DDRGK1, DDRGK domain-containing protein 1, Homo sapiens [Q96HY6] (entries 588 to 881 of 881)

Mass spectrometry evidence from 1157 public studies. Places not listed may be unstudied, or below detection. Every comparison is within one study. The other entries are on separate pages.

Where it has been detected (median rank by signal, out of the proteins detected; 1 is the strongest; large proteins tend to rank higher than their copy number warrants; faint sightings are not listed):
* HPAF-II cells; no. 2700 of 4900 (1 study)
* SK-N-BE(2) cells (Homo sapiens with Human alphaherpesvirus 3); no. 2900 of 5600 (1 study)
* HPB-ALL cells; no. 2200 of 3200 (1 study)
* PEER cells; no. 2200 of 3400 (1 study)
* HPNE cells; no. 2700 of 4900 (1 study)
* LM3 cells; no. 2800 of 5300 (1 study)
* teratoma; no. 2300 of 3400 (1 study)
* N/TERT keratinocytes; no. 2700 of 4700 (1 study)
* medulloblastoma; no. 3400 of 7700 (2 studies, 2300 to 4500)
* MRC-5 cells (Homo sapiens with Simian adenovirus Y25 with Severe acute respiratory syndrome coronavirus 2); no. 3000 of 5900 (1 study)
* OVSAHO cells; no. 2800 of 5000 (1 study)
* A-498 cells; no. 3400 of 7400 (1 study)
* cerebellum; no. 2300 of 3500 (2 studies, 2200 to 2500)
* SW480 and SW620 cells; no. 2400 of 3700 (1 study)
* BJ-5ta cells; no. 3200 of 6400 (1 study)
* WaGa cells (Homo sapiens with Merkel cell polyomavirus); no. 2500 of 4200 (1 study)
* Huh7 cells (Homo sapiens with SARS coronavirus); no. 3200 of 6500 (1 study)
* MRC-5 cells; no. 3000 of 5900 (1 study)
* SNU-C5 cells (Homo sapiens with Escherichia coli); no. 3800 of 9100 (1 study)
* PeTa cells; no. 2400 of 3700 (1 study)
* ARPE-19 cells; no. 3200 of 6600 (2 studies, 2900 to 3600)
* Huh7 cells (Homo sapiens with MERS coronavirus); no. 3300 of 6900 (1 study)
* CD34+ hematopoietic stem/progenitor cells; no. 3300 of 7000 (1 study)
* U1 cells (Homo sapiens with Human immunodeficiency virus 1); no. 3200 of 6400 (1 study)
* temporal lobe; no. 2500 of 3800 (1 study)
* iPSC-derived cardiomyocyte differentiation culture; no. 2700 of 4400 (1 study)
* SW48 cells; no. 2400 of 3400 (1 study)
* bone marrow mesenchymal progenitor cells; no. 2400 of 3500 (1 study)
* parietal cortex; no. 2500 of 3700 (1 study)
* choroid plexus organoids; no. 3200 of 6300 (1 study)
* dental pulp stem cells; no. 2700 of 4400 (1 study)
* IGROV1 cells; no. 2900 of 5200 (1 study)
* hippocampal graft (Homo sapiens with Mus musculus); no. 3600 of 7600 (1 study)
* ES-2 cells; no. 2800 of 4800 (1 study)
* embryonic stem cells; no. 3400 of 7100 (6 studies, 1800 to 5100)
* anterior lens capsule; no. 3000 of 5500 (1 study)
* retinal pigment epithelium; no. 3500 of 7100 (1 study)
* patient-derived glioblastoma cells; no. 2600 of 4100 (1 study)
* iPSC-derived neural cells; no. 3800 of 8300 (1 study)
* SNU-C5 cells; no. 3700 of 8000 (1 study)
* 143B cells; no. 2800 of 4500 (1 study)
* aortic smooth muscle cells; no. 3000 of 5300 (1 study)
* KURAMOCHI cells; no. 3000 of 5100 (1 study)
* HFFF-TERT fibroblasts (Homo sapiens with human cytomegalovirus); no. 3200 of 5800 (1 study)
* NCI-H1568 cells; no. 3500 of 7200 (1 study)
* kidney tubulointerstitium; no. 3500 of 6800 (1 study)
* fibroblasts (Homo sapiens with Murine respirovirus); no. 3600 of 7300 (1 study)
* cultured breast cell line; no. 3500 of 6900 (1 study)
* GSC456 glioblastoma stem cells; no. 3600 of 7000 (1 study)
* thoracic aorta; no. 3500 of 6800 (1 study)
* LNCaP AI cells; no. 3500 of 6700 (1 study)
* osteoblasts; no. 3600 of 7100 (1 study)
* right atrium; no. 3100 of 5200 (2 studies, 3000 to 3200)
* temporal cortex; no. 3000 of 4800 (2 studies, 2500 to 3400)
* pluripotent stem cells; no. 3200 of 5600 (1 study)
* CaOV3 cells; no. 3100 of 5000 (1 study)
* Capan-2 cells; no. 3000 of 4900 (1 study)
* H9 embryonic stem cells; no. 2900 of 4600 (1 study)
* melanoma; no. 3700 of 7300 (3 studies, 1300 to 4700)
* vertebra; no. 3300 of 5700 (1 study)
* HFFF-TERT fibroblasts; no. 3600 of 6900 (2 studies, 3400 to 3800)
* HFFF2 cells; no. 3600 of 6700 (1 study)
* CD4+CCR6+ T cells; no. 3100 of 5000 (1 study)
* left atrium; no. 3200 of 5300 (1 study)
* A549-hACE2 cells (Homo sapiens with Severe acute respiratory syndrome coronavirus 2); no. 3600 of 6700 (1 study)
* naive pluripotent stem cells; no. 2900 of 4300 (1 study)
* iPSC-derived neurons; no. 3800 of 7500 (4 studies, 2100 to 4400)
* iPSC-derived dopaminergic neurons; no. 4200 of 8800 (1 study)
* SK-N-BE(2)-C cells; no. 3100 of 4700 (1 study)
* prefrontal cortex; no. 4100 of 8500 (1 study)
* A549-hACE2 cells; no. 3700 of 6700 (1 study)
* NIH:OVCAR-3 cells; no. 3200 of 4900 (1 study)
* A375R cells; no. 3400 of 5600 (1 study)
* HFFF-TERT fibroblasts (Homo sapiens with Vaccinia virus); no. 3800 of 6900 (2 studies, 3800 to 3900)
* cerebral cortex; no. 3500 of 5600 (3 studies, 3400 to 3500)
* MD55A3 cells; no. 4100 of 7700 (1 study)
* HFFF2 cells (Homo sapiens with Human betaherpesvirus 5); no. 3800 of 6800 (1 study)
* NALM-6 cells; no. 4200 of 8100 (1 study)
* Flp-In 293 cells; no. 4100 of 7700 (1 study)
* cultured adipocytes; no. 3600 of 6000 (1 study)
* fibroblasts (Homo sapiens with Human betaherpesvirus 5); no. 3900 of 6900 (1 study)
* LM2 cells; no. 4000 of 7100 (1 study)
* THP-1 macrophages (Homo sapiens with Vaccinia virus); no. 4100 of 7200 (1 study)
* KM12L4a cells; no. 3700 of 5600 (1 study)
* TEX cells; no. 4000 of 6800 (1 study)
* hESC-derived organoids; no. 4200 of 7200 (1 study)
* giant cell tumor of bone cells; no. 4200 of 7000 (1 study)
* medulloblastoma tumor; no. 4500 of 8300 (1 study)
* low-grade serous ovarian carcinoma cell lines; no. 3800 of 5500 (1 study)
* tumor; no. 4000 of 6200 (1 study)
* OCI-Ly1 cells; no. 4600 of 7900 (1 study)
* testis; no. 3900 of 5700 (1 study)
* osteosarcoma cells; no. 4400 of 7100 (1 study)
* SW1990 cells; no. 4600 of 7000 (1 study)
* A549 cells (Homo sapiens with Simian adenovirus Y25 with Severe acute respiratory syndrome coronavirus 2); no. 4500 of 6400 (1 study)
* iPSC-derived retinal pigment epithelium; no. 4900 of 7600 (1 study)
* Merkel cell carcinoma xenograft tumor (Homo sapiens with Mus musculus); no. 6100 of 11000 (1 study)

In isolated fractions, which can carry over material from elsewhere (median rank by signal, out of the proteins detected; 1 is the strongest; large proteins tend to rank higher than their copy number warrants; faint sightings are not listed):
* HEK293T cells, REEP5-positive ER membrane vesicles; no. 190 of 3700 (1 study)
* P493-6 cells, membranes; no. 200 of 2700 (1 study)
* NGP cells, plasma membrane; no. 390 of 5500 (1 study)
* glioblastoma cells, mitochondria-associated membranes; no. 520 of 7500 (1 study)
* MRC-5 cells, membranes; no. 340 of 2800 (1 study)
* HepG2 cells, mitochondria; no. 280 of 1700 (1 study)
* A549 cells, early endosomes (Homo sapiens with Influenza A virus); no. 640 of 7400 (1 study)
* Kelly cells, plasma membrane; no. 450 of 3400 (1 study)
* Caco-2 cells, membranes; no. 400 of 2600 (1 study)
* NB-EBC1 cells, plasma membrane; no. 570 of 5000 (1 study)
* lung adenocarcinoma cell lines, membranes; no. 380 of 2200 (1 study)
* THP-1 macrophages, lipid droplets; no. 340 of 1600 (1 study)
* myoblasts, membranes; no. 510 of 3000 (1 study)
* HEK293T cells, SEC61b-positive ER membrane vesicles; no. 390 of 1700 (1 study)
* A549 cells, late endosomes (Homo sapiens with Influenza A virus); no. 850 of 7200 (1 study)
* HEK293T cells, mitochondria; no. 530 of 2900 (1 study)
* SHEP21N cells, membranes; no. 570 of 3200 (1 study)
* HEK293 cells, mitochondria; no. 600 of 3400 (5 studies, 360 to 840)
* rhabdomyosarcoma cells, membranes; no. 720 of 4500 (1 study)
* HEK293F cells, microsomes; no. 640 of 3500 (1 study)
* SH-SY5Y cells, plasma membrane; no. 730 of 4600 (1 study)
* PNT2 cells, membranes; no. 600 of 3000 (1 study)
* HCT116 cells, membranes; no. 550 of 2400 (1 study)
* NLF cells, plasma membrane; no. 760 of 4300 (1 study)
* Ewing sarcoma xenograft tumors, plasma membrane (Homo sapiens with Mus musculus); no. 510 of 1800 (1 study)
* SK-N-AS cells, plasma membrane; no. 820 of 4400 (1 study)
* ARPE-19 cells, late endosomes; no. 610 of 2400 (1 study)
* SK-N-BE(2)-C cells, plasma membrane; no. 880 of 4900 (1 study)
* NBL-S cells, plasma membrane; no. 870 of 4800 (1 study)
* HCT116 cells, nucleus; no. 860 of 4700 (1 study)
* MDA-MB-231 cells, membranes; no. 850 of 4300 (1 study)
* liver, microsomes; no. 830 of 3800 (1 study)
* HAP1 cells, mitochondria; no. 710 of 2700 (1 study)
* SK-BR-3 cells, membranes; no. 680 of 2500 (1 study)
* K562 cells, mitochondria insoluble fraction; no. 720 of 2700 (1 study)
* fibroblasts, mitochondria-enriched membranes; no. 790 of 3100 (1 study)
* neuroblastoma xenograft, plasma membrane; no. 940 of 4300 (1 study)
* IMR-5 cells, plasma membrane; no. 980 of 4500 (1 study)
* HEK293 cells, exported nanoparticle-condensate complexes; no. 760 of 2500 (1 study)
* HEK293T cells, microsomes; no. 1200 of 6400 (1 study)
* retina, RIPA buffer extract; no. 1000 of 4600 (1 study)
* liver, low-speed pellet; no. 970 of 3600 (1 study)
* retinal pigment epithelium, mitochondria-enriched fraction; no. 1000 of 4100 (1 study)
* BEAS-2B cells, cytoplasm; no. 1100 of 3800 (1 study)
* HEK293 cells, soluble fraction; no. 1200 of 4200 (1 study)
* cerebral cortex, microvessels; no. 1500 of 6100 (1 study)
* MDA-MB-231 cells, nucleus; no. 1300 of 4600 (1 study)
* engineered vascular tissue, soluble extract; no. 1800 of 8100 (1 study)
* IMR-90 cells, insoluble fraction; no. 1700 of 7300 (1 study)

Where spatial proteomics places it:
* endoplasmic reticulum; Flp-In 293 cells, MRC-5 cells, HFFF2 cells, U2OS cells, liver, HEK293 cells, SGBS adipocytes, THP-1 cells, iNeurons, A549 cells

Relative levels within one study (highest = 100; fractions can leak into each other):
* hCMEC/D3 cells crude membranes 100, HBMEC/ciB cells crude membranes 90, hCMEC/D3 cells plasma membrane 63, HBMEC/ciB cells plasma membrane 49
* HCC1419 cells 100, T47D cells 92, MCF7 cells 76, MDA-MB-157 cells 76, down to CAL-51 cells 54
* HCC1937 cells 100, SUM185PE cells 51, MDA-MB-468 cells 51, MDA-MB-453 cells 49, down to MDA-MB-231 cells 33
* hepatocytes 100, hepatic stellate cells 39, liver sinusoidal endothelial cells 24, Kupffer cells 23
* foreskin fibroblasts 100, embryoid bodies 65, induced pluripotent stem cells 55
* RKO cells 100, induced pluripotent stem cells 63, HT-29 cells 55
* foreskin fibroblasts 100, embryoid bodies 71, embryonic stem cells 57
* MOLM-13 cells 100, OCI-AML2 cells 84, RS4;11 cells 79, MM1 cells 79, down to SET-2 cells 28
* SK-MEL-3 cells 100, RPMI-7951 cells 92, G-361 cells 60, SK-MEL-1 cells 55, down to A375 cells 27
* TT cells 100, SU.86.86 cells 99, KYSE-270 cells 47, COR-L24 cells 45
* RPE1 cells 100, HEK293T cells 79, HCT116 cells 72, U2OS cells 52
* SNU-387 cells 100, PLC/PRF/5 cells 98, HepG2 cells 76, Huh7 cells 71, down to PH5CH hepatocytes 35
* MCF7 cells 100, Jurkat cells 72, K562 cells 71, LPS141 cells 60, down to SK-MEL-147 cells 38
* PANC-1 cells 100, AsPC-1 cells 71, MIA PaCa-2 cells 46, SW1990 cells 21, down to HPAC cells 18
* SNU-387 cells 100, PLC/PRF/5 cells 99, HepG2 cells 77, Huh7 cells 72, down to PH5CM-LTb1 cells 34
* NCI-H1437 cells culture medium 100, NCI-H1975 cells culture medium 61, NCI-H23 cells culture medium 41
* GIN31 cells membranes 100, GIN8 cells membranes 75, GIN28 cells membranes 63, astrocytes membranes 43
* SK-OV-3 cells 100, OVSAHO cells 52, JHOC-5 cells 51, ES-2 cells 45, down to A2780 cells 29
* fractions of HEK293T cells: REEP5-positive ER membrane vesicles 100, microsomes 10, whole 4
* fractions of HEK293T cells: SEC61b-positive ER membrane vesicles 100, microsomes 23, whole 10

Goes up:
* 6 Gy irradiation (48 h) vs untreated, in PBRM1 knockout cells — human 1BR3-hTERT immortalized fibroblasts — 1.3x (n=2)
* NS1 G184R vs NS1 G184 virus (S103/I106 background) — human A549 cells — 1.5x (n=6)
* osteogenic induction for 14 days vs growth medium (day 0), mock control cells — human ASC/TERT1 adipose-derived mesenchymal stem cells carrying an empty vector — 1.9x (n=3)
* 120 days of differentiation vs undifferentiated stem cells — human neocortex-derived neuroepithelial stem cell cultures — 2.6x (n=2)
* induced hepatocytes vs iPSCs, both control — induced hepatocytes differentiated from human iPSCs in culture vs human induced pluripotent stem cells — 1.8x (n=5)
* day 2 vs day 0 of neuronal differentiation — H9 human embryonic stem cells differentiating into induced neurons by NGN2 induction — 1.3x (n=2)
* day 4 vs day 0 of neuronal differentiation — H9 human embryonic stem cells differentiating into induced neurons by NGN2 induction — 1.4x (n=2)
* day 6 vs day 0 of neuronal differentiation — H9 human embryonic stem cells differentiating into induced neurons by NGN2 induction — 1.6x (n=2)
* day 8 vs day 0 of neuronal differentiation — H9 human embryonic stem cells differentiating into induced neurons by NGN2 induction — 1.6x (n=2); this study has 2 more such comparisons
* ATG12 knockout vs wild type — human H9 embryonic stem cell-derived induced neurons at day 20 of differentiation — 1.6x (n=4)
* penta ER-phagy receptor knockout vs wild type — human H9 embryonic stem cell-derived induced neurons at day 20 of differentiation — 1.3x (n=4)
* iPSC-derived endothelial cells (day 21) vs undifferentiated iPSCs — human iPSC-derived endothelial cells vs human induced pluripotent stem cells — 1.9x (n=3)
* day 17 of differentiation vs day 0 — human induced pluripotent stem cells differentiated into keratinocytes in culture — 1.9x (n=5)
* day 5 vs day 0 of doxycycline-induced NGN3 differentiation — human NGN3-inducible iPSC-derived neurons (NGN3m line) differentiated in culture — 2x (n=3)
* day 4 of differentiation vs day 0 iPSCs — human Ff-I01 iPSCs differentiated into hepatocyte-like cells in 2D culture — 2.4x (n=2)
* day 7 of differentiation vs day 0 iPSCs — human Ff-I01 iPSCs differentiated into hepatocyte-like cells in 2D culture — 3.1x (n=3)
* day 9 of differentiation vs day 0 iPSCs — human Ff-I01 iPSCs differentiated into hepatocyte-like cells in 2D culture — 3x (n=3)
* day 11 of differentiation vs day 0 iPSCs — human Ff-I01 iPSCs differentiated into hepatocyte-like cells in 2D culture — 2.2x (n=3); this study has 3 more such comparisons
* compound T (48 h) vs DMSO — human LNCaP cells — 1.6x (n=3)
* TGF-β1 (10 days) vs untreated — human MCF10A cells — 1.4x (n=2)
* FGF2 (24 h) vs control — human MCF-7 breast cancer cells — 1.8x (n=3)
* hypoxia (1% O2) vs normoxia — mitochondria isolated from human MCF-7 cells — 2.3x
* STARD7 shRNA knockdown vs control shRNA — human MCF7 breast cancer cells — 1.7x (n=3)
* formalin-fixed paraffin-embedded vs fresh frozen preservation — WHO grade I meningioma tumour tissue from patients — 1.8x (n=8)
* E14 (1 µM, 18 h) vs DMSO — human MM.1S multiple myeloma cells — 2.4x (n=4)
* day 10 vs day 1 of differentiation, with IGF1 — primary human myotubes differentiated in culture from skeletal muscle myoblasts in serum-free medium — 1.9x (n=4)
* doxycycline-induced CDS2 knockout vs DMSO vehicle — human OMM2.5 uveal melanoma cells expressing Cas9 with a doxycycline-inducible CDS2 sgRNA — 1.6x (n=3)
* day 59 duct-like organoids vs day 13 pancreatic progenitors — pancreatic cells differentiated in vitro from human embryonic stem cell line HUES8 — 1.3x (n=3)
* 10 µM TBBPA vs DMSO (4 days) — in vitro differentiated human SGBS adipocytes — 1.5x (n=4)
* 10 µM TBBPA vs DMSO (8 days) — in vitro differentiated human SGBS adipocytes — 1.9x (n=4)
* retinoic acid in 10% FBS for 6 days vs undifferentiated — human SH-SY5Y neuroblastoma cells — 2.5x (n=3)
* differentiation for 10 days vs undifferentiated, wild type — human SH-SY5Y neuroblastoma cells — 1.6x (n=3)
* FB23-2 (8 µM, 24 h) vs DMSO — patient-derived SU-DIPGXIII diffuse midline glioma cells — 1.5x (n=3)
* SW620 vs SW480 cells — human SW620 colorectal adenocarcinoma cells vs human SW480 colorectal adenocarcinoma cells — 1.5x (n=3)
* Semliki Forest virus infection vs mock — human THP-1 cells — 3x (n=4)
* PMA-differentiated M0 macrophages vs undifferentiated THP-1 monocytes — PMA-differentiated human THP-1 macrophages vs human THP-1 cells — 2.3x (n=3)
* 2% DMSO vs N2B27 medium without DMSO — human naive pluripotent stem cells differentiated in 2D culture toward trophectoderm — 1.5x

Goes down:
* 3D culture vs 2D adherent culture, control shGFP cells — human A673 Ewing sarcoma cells — 1.3x (n=3)
* EBV infection (4 days) vs uninfected — primary B cells isolated from human peripheral blood and cultured — 1.5x (n=3)
* EBV infection (7 days) vs uninfected — primary B cells isolated from human peripheral blood and cultured — 1.4x (n=3)
* EBV infection (28 days) vs uninfected — primary B cells isolated from human peripheral blood and cultured — 1.4x (n=3)
* cortical organoids (BrainPhys medium) vs undifferentiated iPSCs — 10-week cortical organoids differentiated from human induced pluripotent stem cells vs human induced pluripotent stem cells (UCLiOO017-A-1 line) — 2.1x (n=3)
* 14 days of differentiation (PBS) vs undifferentiated — human neural stem cells differentiated in culture for 14 days vs human neural stem cells in culture — 1.6x (n=3)
* neoplastic parenchyma vs histologically healthy acinar parenchyma — microdissected parenchymal regions of pancreas from pancreatic ductal adenocarcinoma patients — 2.8x (n=9)
* invasive carcinoma vs FOXJ1-negative epithelium — laser-microdissected epithelial cells from human fallopian tube lesions and high-grade serous carcinoma — 1.6x (n=6)
* Ngn2-induced neurons (18 days) vs hiPSCs — human hiPSC-derived Ngn2-induced neurons vs human hiPSCs — 1.7x (n=2)
* day 7 of neuronal induction vs undifferentiated iPSCs — human iPSC-derived cells carrying doxycycline-inducible NGN2, cultured feeder-free — 1.6x (n=3)
* day 14 of neuronal induction vs undifferentiated iPSCs — human iPSC-derived cells carrying doxycycline-inducible NGN2, cultured feeder-free — 1.9x (n=3)
* iPSC 201B7 vs parental dermal fibroblasts — human induced pluripotent stem cells 201B7 vs human dermal fibroblasts HDF1388 in culture — 2x (n=3)
* day 60 vs day 5 of maturation, wild type — human iPSC-derived cardiomyocytes — 2.3x (n=3)
* day 14 of neuronal differentiation vs undifferentiated iPSCs — human KOLF2.1J iPSCs differentiated into neurons in culture — 1.6x (n=5)
* day 21 of neuronal differentiation vs undifferentiated iPSCs — human KOLF2.1J iPSCs differentiated into neurons in culture — 1.9x (n=5)
* day 28 of neuronal differentiation vs undifferentiated iPSCs — human KOLF2.1J iPSCs differentiated into neurons in culture — 1.7x (n=5)
* H1N1 (MOI 5, 5 days) vs mock infection — human iPSC-derived (KOLF2.1J) neurons differentiated for 21 days — 1.6x (n=3)
* HSV-1 (MOI 0.1, 5 days) vs mock infection — human iPSC-derived (KOLF2.1J) neurons differentiated for 21 days — 1.6x (n=3)
* HSV-1 (MOI 1, 5 days) vs mock infection — human iPSC-derived (KOLF2.1J) neurons differentiated for 21 days — 2x (n=3)
* chronic BRAF-inhibitor resistant vs parental, both DMSO-treated — human K029A melanoma cells — 1.3x (n=3)
* day 34 vs day 22 of differentiation — kidney organoids differentiated from human induced pluripotent stem cells — 1.6x (n=3)
* MDA-MB-231 triple-negative breast cancer cells vs non-tumorigenic MCF-10A cells — human MDA-MB-231 breast cancer cells vs human MCF-10A breast epithelial cells — 1.6x (n=9)
* ALKAL2 with lorlatinib vs ALKAL2 alone, 24 h — human NB1 neuroblastoma cells — 1.4x (n=2)
* radioresistant OE33R vs parental radiosensitive OE33P — human OE33 oesophageal adenocarcinoma cells — 1.6x (n=4)
* acinar cell carcinoma vs normal — formalin-fixed paraffin-embedded pancreas tissue from people — 1.8x (n=9)
* pancreatoblastoma vs normal — formalin-fixed paraffin-embedded pancreas tissue from people — 1.6x (n=9)
* pancreatic ductal adenocarcinoma vs normal — formalin-fixed paraffin-embedded pancreas tissue from people — 3.2x (n=9)
* signet ring carcinoma cells vs non-cancerous epithelial cells — laser-microdissected cells from formalin-fixed prostate tissue of a patient with signet ring cell carcinoma — 1.5x (n=3)
* retinoic acid (7 days) vs vehicle — human SH-SY5Y neuroblastoma cells — 1.6x (n=3)
* PIK3R2 siRNA vs nonspecific siRNA — human SKOV3 ovarian cancer cells — 1.8x (n=3)
* periprosthetic joint infection vs non-infectious arthroplasty failure — sonicate fluid from arthroplasty components removed at revision surgery from people — 2.9x (n=24)
* reconditioning with whole blood vs decellularized — tissue-engineered human veins — 1.4x (n=15)

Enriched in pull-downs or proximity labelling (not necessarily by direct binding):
* HA-EDEM2 pull-down vs empty vector pull-down — anti-HA pull-downs from human A375 melanoma cells — 8.3x (n=3)
* calnexin-HA pull-down vs untagged-cell pull-down, mock-infected — anti-HA pull-downs of ER-enriched post-mitochondrial fractions from human A549 cells — quantified only in CNX-HA mock (n=6)
* 3xFLAG-AMBRA1 pull-down vs 3xFLAG alone — anti-FLAG pull-downs from human CHLA-266 atypical teratoid rhabdoid tumor cells — 2.9x (n=5)
* TurboID-KCNK3 pull-down vs YFP or empty-vector control — streptavidin pull-downs of biotinylated proteins from human cells expressing TurboID constructs — quantified only in TurboID-KCNK3 (n=4)
* TXNDC15-GFP pull-down vs control IP — GFP pull-downs from human cultured epithelial cells — 66x (n=2)
* ADAR1 p150 EAA mutant bait vs GFP control bait, no interferon — tagged-bait pull-downs from human Flp-In T-REx 293 cells — 4.9x (n=3)
* FLAG-Lpg1625 pull-down vs wild-type control pull-down — anti-FLAG pull-downs from mitochondria isolated from human Flp-In T-REx 293 cells — 2x (n=3, technical repeats)
* anti-PDZD8 immunoprecipitation vs no-antibody control — immunoprecipitates from DSP-crosslinked human HCT116 cells — 2.9x (n=3)
* anti-Protrudin immunoprecipitation vs no-antibody control — immunoprecipitates from DSP-crosslinked human HCT116 cells — 5.5x (n=3)
* G73,74A FUBI-eS30-StHA pull-down vs HASt-GFP pull-down — StrepTactin pull-downs from human HEK293 Flp-In T-REx cells — quantified only in G73,74A mutant (n=3)
* GFP-FIP200 pull-down vs GFP alone, complete medium — GFP-Trap pull-downs from doxycycline-induced human Flp-In T-REx 293 cells — 2.4x (n=3)
* GFP-FIP200 pull-down vs GFP alone, EBSS starvation for 2 h — GFP-Trap pull-downs from doxycycline-induced human Flp-In T-REx 293 cells — 6.6x (n=3)
* TurboID-CFTR WT pull-down vs non-transfected cells — streptavidin pull-downs of biotinylated proteins from human HEK293 cells — quantified only in TurboID-CFTR WT (n=4)
* Drp1 nanotrap D63 pull-down vs GFP-Trap control — anti-Drp1 nanotrap and GFP-Trap pull-downs from soluble lysates of human HEK293 cells — 2.7x (n=3)
* Drp1 nanotrap D7 pull-down vs GFP-Trap control — anti-Drp1 nanotrap and GFP-Trap pull-downs from soluble lysates of human HEK293 cells — 2.8x (n=3)
* hydroxylamine-treated (S-palmitoylated protein enrichment) vs no hydroxylamine control — acyl-biotin exchange streptavidin pull-downs from human HEK293 cells — quantified only in hydroxylamine (n=4)
* PSMC2-BirA* pull-down vs BirA* alone — streptavidin pull-downs from human HEK293T (Flp-In T-REx 293) cells with tetracycline-induced expression of the biotin ligase BirA*, grown with biotin — 7.1x (n=4)
* APEX2-HspB2 with equimolar HspB3 vs APEX2-NLS control — streptavidin pull-downs of biotinylated proteins from human HEK293T cells — 2.9x (n=2)
* PLD3-FLAG pull-down vs untagged PLD3 control — anti-FLAG pull-downs from human HEK293T cells co-expressing PLD3 and FICD — 15x (n=3)
* FLAG-PRKD1 pull-down vs empty vector pull-down — anti-FLAG pull-downs from human HKE3 colorectal cancer cells — 2.4x (n=6)
* IRE1α-TurboID vs V5-TurboID control, both with DMSO — streptavidin pull-downs of biotinylated proteins from human HMC-1.2 mast cell leukemia cells expressing IRE1α-TurboID vs streptavidin pull-downs of biotinylated proteins from human HMC-1.2 mast cell leukemia cells expressing V5-TurboID — quantified only in IRE1a DMSO (n=3)
* IRE1β-TurboID vs V5-TurboID control, both with DMSO — streptavidin pull-downs of biotinylated proteins from human HMC-1.2 mast cell leukemia cells expressing IRE1β-TurboID vs streptavidin pull-downs of biotinylated proteins from human HMC-1.2 mast cell leukemia cells expressing V5-TurboID — quantified only in IRE1b DMSO (n=3)
* 673A-Ald probe pull-down vs DMSO no-probe control — streptavidin pull-downs from human cells with doxycycline-induced NRAS Q61R expression after 14 days of senescence induction — quantified only in 673A-Ald probe (n=4)
* OB-b3 probe (1 µM) vs null probe (20 µM) — biotin-azide Neutravidin pull-downs of photo-crosslinked probe-labelled proteins from human SJSA-1 cells — quantified only in OB-b3 probe (n=4)
* OB-b3 probe vs parent compound OB-b alone — streptavidin-type (NeutrAvidin) enrichment of probe-labelled proteins from human SJSA-1 cells — quantified only in probe (n=4)
* NS2A BioID vs negative control — BioID proximity-labelled proteins from human T-REx HEK293 cells — 4.4x (n=3)
* NS4A BioID vs negative control — BioID proximity-labelled proteins from human T-REx HEK293 cells — 7.3x (n=4)
* NS4B BioID vs negative control — BioID proximity-labelled proteins from human T-REx HEK293 cells — 3.5x (n=4)
* YFP-PML pull-down vs wild-type control pull-down, both treated with 1 uM arsenic for 2 h — anti-GFP nanobody pull-downs from nuclear extracts of human U2OS cells — 2.6x (n=4)

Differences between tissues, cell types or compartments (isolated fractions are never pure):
* membrane/organelle fraction vs cytosol, resting cells — Homo sapiens CD4+ T cells — 5.7x higher (n=3)
* isolated cerebral vessels vs bulk cortical tissue — cortical brain tissue of healthy adult humans — 9.4x higher (n=4)
* cultured fibroblasts vs cultured keratinocytes — Homo sapiens — 1.9x lower (n=5)
* fibroblasts vs iPSCs — Homo sapiens — 1.8x higher (n=3)
* foreskin fibroblasts vs H9 embryonic stem cells — Homo sapiens — 1.7x higher (n=3)
* foreskin fibroblasts vs HS980 embryonic stem cells — Homo sapiens — 1.8x higher (n=3)
* plasma membrane vs crude membrane in HBMEC/ciB cells — Homo sapiens HBMEC/ciB cells — 1.8x lower (n=3)
* plasma membrane vs crude membrane in hCMEC/D3 cells — Homo sapiens hCMEC/D3 cells — 1.6x lower (n=3)
* nuclear fraction vs cytoplasmic fraction — Homo sapiens HEK293F cells — 1.9x lower (n=4)
* microsomes vs cell lysate — human HEK293T cells expressing cleavable epitope-tagged REEP5 — 2.6x higher (n=3)
* microsomes vs cell lysate — human HEK293T cells expressing cleavable epitope-tagged SEC61b — 2.1x higher (n=3)
* hepatic stellate cells vs hepatocytes — Homo sapiens — 2.4x lower (n=3)
* HepG2 cells vs PH5CH hepatocytes — Homo sapiens — 2.1x higher (n=3)
* HLE cells vs PH5CH hepatocytes — Homo sapiens — 1.5x higher (n=3)
* 100,000 g pellet vs 10,000 g pellet — extracellular vesicles from conditioned medium of human Jurkat cells — 2x lower (n=3)
* liver sinusoidal endothelial cells vs hepatocytes — Homo sapiens — 4.2x lower (n=3)
* monocytes vs CD8+ T cells — Homo sapiens — 1.6x lower (n=4)
* hSYN1::dTomato+ neurons vs SOX2::EGFP+ progenitors at day 60 — Homo sapiens — 1.4x lower (n=3)
* hSYN1::dTomato+ neurons vs SOX2::EGFP+ progenitors at day 90 — Homo sapiens — 1.3x lower (n=3)
* islets vs exocrine tissue, non-pregnant — Homo sapiens — 1.6x lower (n=6)
* RKO cells vs iPSCs — Homo sapiens — 1.6x higher (n=3)
* SCC-25 cells vs HSC-6 cells — Homo sapiens — 1.9x higher (n=3)

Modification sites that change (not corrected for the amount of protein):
* S150 phosphorylation (Q96HY6): 30 min anti-IgM stimulation vs unstimulated, both with DMSO solvent — human BL-2 Burkitt lymphoma cells — 3.5x higher (n=2)
* S150 phosphorylation (Q96HY6): 10% serum (10 min) vs untreated — human DLD-1 cells — 14x higher (n=4)
* S150 phosphorylation (Q96HY6): 10% serum (10 min) vs untreated — human ML-1 cells — 6.6x higher (n=4)
* S30 phosphorylation (Q96HY6): copanlisib (24 h) vs vehicle control (24 h) — human pancreatic ductal adenocarcinoma cells — 1.8x lower (n=3)
* S30 phosphorylation (Q96HY6): copanlisib plus subasumstat (24 h) vs vehicle control (24 h) — human pancreatic ductal adenocarcinoma cells — 1.9x lower (n=3)
* S30 phosphorylation (Q96HY6): DYRK1A(WT)-SFB overexpression vs parental — human RPE-1 retinal pigment epithelial cells — 2.2x higher (n=4)
* S30 phosphorylation (Q96HY6): kinase-dead DYRK1A(K188R)-SFB vs wild-type DYRK1A-SFB overexpression — human RPE-1 retinal pigment epithelial cells — 1.7x lower (n=4)